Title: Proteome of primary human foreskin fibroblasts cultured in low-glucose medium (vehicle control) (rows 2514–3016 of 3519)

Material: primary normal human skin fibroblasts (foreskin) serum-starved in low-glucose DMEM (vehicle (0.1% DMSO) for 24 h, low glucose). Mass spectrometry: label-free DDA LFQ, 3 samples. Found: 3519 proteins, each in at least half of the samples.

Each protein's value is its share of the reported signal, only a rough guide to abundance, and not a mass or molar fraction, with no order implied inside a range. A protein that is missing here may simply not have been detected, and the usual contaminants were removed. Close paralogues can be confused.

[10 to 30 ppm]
  AAMDC
  AARSD1
  AASDHPPT
  ABCC4
  ABHD11
  ABHD12
  ABR
  ACADS
  ACAP2
  ACSS2
  ACYP1
  ADAM9
  ADGB
  ADNP
  AGFG1
  ALDH3A2
  ALG2
  ANKRD17
  ANXA3
  AP1S1
  AP1S2
  APIP
  APLP2
  ARAF/RAF1/BRAF
  ARAP1
  ARHGAP35
  ARIH1
  ARL8B
  ASAP1
  ASCC1
  ATAD1
  ATAD3B
  ATL1
  ATL2
  ATP1B1
  ATP5MJ
  ATP5MK
  ATP6AP1
  ATP6V1F
  ATRX
  AVEN
  AXL
  BABAM1
  BABAM2
  BACC1
  BAZ1B
  BCAP29
  BCAT2
  BCL10
  BICD2
  BIN1
  BNIP1
  BNIP2
  BRCC3
  BTAF1
  BUD31
  CAMK1
  CAMK2G
  CAPN5
  CASK
  CASP1
  CAV2
  CBX1
  CC2D1A
  CD2AP
  CDC42EP2
  CDC42EP3
  CDC42EP4
  CDC73
  CDH13
  CDK11A/CDK11B
  CDK5
  CDKN2AIP
  CDS2
  CFAP20
  CHMP1B
  CHMP3
  CHMP6
  CIAO1
  CIAO2B
  CLCC1
  CLPP
  CLUH
  CMAS
  COL5A2
  COL7A1
  COMMD8
  CORO1A
  COX17
  COX6A1
  CPT2
  CPZ
  CRELD2
  CTNNBL1
  CTSL
  CUL4A
  DARS2
  DCLK1
  DCXR
  DDR2
  DDX47
  DDX54
  DEGS1
  DENND10/DENND10P1
  DHRS3
  DHX16
  DHX36
  DHX38
  DHX57
  DIMT1
  DIP2B
  DLG1
  DNAAF5
  DNAJA3
  DNASE2
  DNM1
  DOCK1
  DPM3
  DRAP1
  DUS2
  DYNLL2
  EEFSEC
  EFEMP2
  EHBP1L1
  EHHADH
  EI24
  EIF2AK4
  EIF2B4
  ELMOD2
  EMG1
  EML3
  ENDOD1
  ENOPH1
  ENY2
  EOGT
  EPHA4
  EPM2AIP1
  ERMP1
  ETFDH
  EXOC6B
  EXOSC10
  EXOSC4
  EXOSC6
  EXOSC7
  EXOSC8
  EXOSC9
  FAHD1
  FAM114A2
  FAM136A
  FAM50A/FAM50B
  FBN2
  FBXO7
  FN3KRP
  FOCAD
  FOXK1
  FRMD6
  FRMD8
  FTSJ3
  GABARAP/GABARAPL1/GABARAPL2
  GADD45GIP1
  GAMT
  GATAD2B
  GATD1
  GEMIN5
  GGT5
  GHITM
  GIGYF2
  GIT2
  GK/GK3
  GLRX5
  GLT8D1
  GOLGA2
  GPAA1
  GPC6
  GPX1
  GRAMD2B
  GRSF1
  GSK3A
  GSTM4
  GSTT2B/GSTT2
  GUK1
  H1-10
  HAGH
  HCCS
  HEATR5A
  HECTD1
  HGH1
  HK2
  HMBS
  HMGCS1
  HRAS
  HSBP1
  HSPA12A
  HSPA14
  HTATSF1
  HYPK
  ICMT
  IFI35
  IFIT1
  IFT27
  IKBKB
  IKBKG
  IL6ST
  ILKAP
  INPP4B
  INTS5
  IPO8
  IRF2BPL
  IRGQ
  ITCH
  ITGA4
  IVD
  JUP
  KCMF1
  KDM1A
  KPNA1
  LACTB
  LACTB2
  LAMTOR3
  LAS1L
  LCLAT1
  LCMT1
  LDLR
  LIMCH1
  LIMS3
  LIN7C
  LMAN2L
  LPAR1
  LPCAT2
  LRBA
  LRCH3
  LRSAM1
  LSM12
  LSM14A
  LZIC
  MAIP1
  MAN1B1
  MAP3K20
  MAP4K5
  MARCKSL1
  MCMBP
  MED23
  MFN2
  MIA3
  MINPP1
  MIX23
  MOSPD2
  MPC2
  MPG
  MPI
  MPST
  MRPL11
  MRPL15
  MRPL16
  MRPL17
  MRPL19
  MRPL21
  MRPL23
  MRPL28
  MRPL3
  MRPL38
  MRPL43
  MRPL46
  MRPL49
  MRPL9
  MRPS16
  MRPS18B
  MRPS2
  MRPS23
  MRPS34
  MRPS35
  MRPS6
  MSMO1
  MSRA
  MT-ATP8
  MT-CO3
  MTHFD2
  MTMR6
  MVD
  MVK
  MXRA5
  MYCBP
  MYD88
  NAB2
  NCAPG
  NCDN
  NDRG3
  NDUFAF4
  NDUFB3
  NDUFB8
  NELFCD
  NEMF
  NF1
  NF2
  NFIX
  NFKB2
  NHERF1
  NME3
  NMNAT1
  NOC4L
  NOL9
  NPEPL1
  NRM
  NT5DC1
  NTPCR
  NUBP1
  NUBP2
  NUDCD2
  NUDT1
  NUDT9
  NUMB
  NUP188
  NUP50
  NUP88
  OCIAD2
  OGFR
  ORMDL1/ORMDL2
  OSBPL11
  OSBPL9
  PANK4
  PAPOLA
  PCDHGC3/PCDHGB1/PCDHGB3/…
  PDP1
  PDPR
  PELO
  PEX19/DCAF8
  PEX3
  PGM2L1
  PHF5A
  PI4K2A
  PIEZO1
  PLCH1
  PLPP3
  PODXL
  POGLUT1
  POLD1
  POLR2C
  POLR2L
  PPIP5K2
  PPM1A
  PPP1R12C
  PPP1R8
  PPP2R5C
  PPP3CB
  PPP4R1
  PRKAB1
  PROCR
  PRP4K
  PRSS23
  PSME4
  PSMG2
  PTDSS1
  PTGFRN
  PTGR3
  PTPN9
  PTPRF
  PTPRK
  PTX3
  PUM1
  Q6ZSR9 Uncharacterized protein FLJ45252
  Q6ZTK2 Putative uncharacterized protein LOC400499
  QRICH1
  RAB11FIP1/RAB11FIP2
  RAB12
  RAB22A
  RAB5A
  RAB9A
  RABEP1
  RAC2
  RASA4B/RASA4
  RBM12B
  RBM26
  RBM42
  RBMS1
  RDH10
  RELCH
  RETREG3
  RFC3
  RFC5
  RFLNB
  RILPL1
  RIN1
  RIPK1
  RIPOR1
  RNF20
  RNMT
  RPE
  RRP9
  RRS1
  S100A1
  S100A3
  SCAF8
  SCAMP2
  SCFD2
  SCYL2
  SDF2
  SEC14L2
  SEMA3B
  SEMA3C
  SERPINB9
  SETD3
  SFRP1
  SHMT1
  SHOC2
  SIGMAR1
  SIL1
  SLC16A2
  SLC25A13
  SLC25A20
  SLC29A1
  SLC2A1
  SMAD4
  SMAP
  SMARCE1
  SNAPIN
  SNRPB2
  SNX17
  SNX27
  SPPL2A
  SPR
  SRGAP1
  SRP19
  STAG2
  STK3
  STRIP1
  STRN4
  STX8
  SUN1
  SUPT6H
  SUPV3L1
  SYMPK
  SYNJ2
  SYNJ2BP
  SYVN1
  TAB1
  TAOK3
  TAP2
  TBC1D10B
  TBC1D17
  TBC1D9B
  TBCE
  TBK1
  TBRG4
  TCF25
  TEAD1
  TFAM
  THEM6
  THOC2
  THSD4
  THYN1
  TIMM13
  TM9SF1
  TMA7
  TMED3
  TMEM205
  TMEM263
  TNFRSF11B
  TOR1A
  TOR1B
  TRAPPC1
  TRAPPC3
  TRHDE
  TRIM16/TRIM16L
  TRIM21
  TRIP10
  TRIP4
  TRMT10C
  TRNT1
  TTC39C
  TTC9C
  TUBB1
  TXNDC9
  UAP1L1
  UBA7
  UBASH3B
  UBE2R2
  UBE4A
  UBE4B
  UBFD1
  UBL5
  UBR1
  UBXN6
  UBXN7
  UFSP2
  UGGT2
  USP4
  USP8
  VPS11
  VPS18
  VPS26B
  VPS33A
  VPS33B
  VPS51
  WASH3P/WASH2P/WASH6P/…
  WASL
  WDR12
  WDR3
  WDR36
  WIPF1
  WNT5B
  XPO5
  YIF1A
  YIPF5